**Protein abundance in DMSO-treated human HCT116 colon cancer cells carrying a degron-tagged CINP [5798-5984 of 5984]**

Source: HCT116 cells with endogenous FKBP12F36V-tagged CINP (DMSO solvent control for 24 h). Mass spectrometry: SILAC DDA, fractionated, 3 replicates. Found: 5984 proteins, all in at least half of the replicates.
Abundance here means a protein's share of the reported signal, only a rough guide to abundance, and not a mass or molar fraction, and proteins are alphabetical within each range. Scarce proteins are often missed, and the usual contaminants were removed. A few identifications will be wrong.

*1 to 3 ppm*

- ABRACL
- ACYP2
- AKAP10
- ALG6
- AP1S2
- ATG13
- ATP7A
- BLZF1
- CAMK4
- CENPU
- CEP41
- CFAP418
- COMMD1
- CORO2A
- CRLF1
- CSNK1G1
- CYBC1
- DIAPH3
- DNAJB2
- DSC2
- FAM111A
- FARP2
- FUNDC2
- GALNT3
- GGNBP2
- GMEB2
- IRAK1
- ITM2B
- ITPKA
- LZTS2
- MAPKAP1
- MAPKAPK2
- MGRN1
- MIEF1
- MIER3
- MNT
- MTCL1
- MTG2
- NCOA3
- NCOA7
- NFKBIE
- NXPH4
- OSBPL2
- PACC1
- PACS2
- PCGF2
- PLCD1
- PLPP6
- PTCD2
- PTGES
- PTTG1IP
- RASSF7
- RCOR3
- SCAI
- SMYD2
- STK32C
- STK38
- SYNE1
- TCEAL4/TCEAL2
- TDRD7
- TJAP1
- TMEM179B
- TNFRSF10D
- TNRC6A
- TRIM3
- TXNL4B
- ULBP3
- ULK3
- UQCC3
- WWP1
- ZCCHC3
- ZFTRAF1
- ZNF264
- ZNF691
- ZNF865

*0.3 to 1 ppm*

- AACS
- AGA
- AKR1C3/AKR1C1
- ALKBH7
- AMOTL2
- ANKRD27
- AP1AR
- ARMC5
- ATL1
- BRF2
- C1orf226
- CAPN5
- CDC25B
- CDC45
- CDKN2B/CDKN2A
- CHD6
- CLK4
- CNOT8
- CUEDC1
- DDR1
- DOK1
- DPF1
- DPYSL4
- EML1
- FAIM
- FBH1
- FNDC1
- GNG4
- GPAA1
- GXYLT1
- HACL1
- HOXB8/HOXC5/HOXB6/…
- IFI35
- INO80B
- INPP5B
- IQCE
- JMJD7
- KAT5
- KBTBD4
- KCNAB2
- KCTD9
- KLHL36
- KLHL42
- L1RE1
- LMO7
- MAZ
- MDM2
- MTMR14
- NAA80
- NACC2
- NBN
- NEDD4
- NEMP1
- NIPSNAP3A
- NME6
- PACSIN1
- PARP14
- PDSS1
- PHF12
- PLIN1
- POGLUT3
- PRF1
- PRR14
- QRICH2
- RBM15B
- RBM23
- RCHY1
- RGP1
- RNF181
- RNF187
- RTN2
- SDHAF4
- SENP1
- SH3RF1
- SLC25A29
- SLC2A4
- SNRNP48
- SNX16
- SNX24
- SORL1
- SORT1
- SP2
- STAT2
- STX16
- SYK
- SYNE3
- TAF13
- TEDC1
- TMPPE
- TNIP1
- TNRC6C
- TNS3
- TSPAN15
- TTC7B
- UBAC1
- UBALD2
- USP43
- USP54
- VGLL4
- WDR13
- ZBTB17
- ZCCHC10
- ZDHHC18
- ZNF354A/ZNF354B
- ZNF581
- ZNRF1

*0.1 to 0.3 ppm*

- CHML
- CPTP
- DENND2D
- MCL1
- STK11
- UNC5B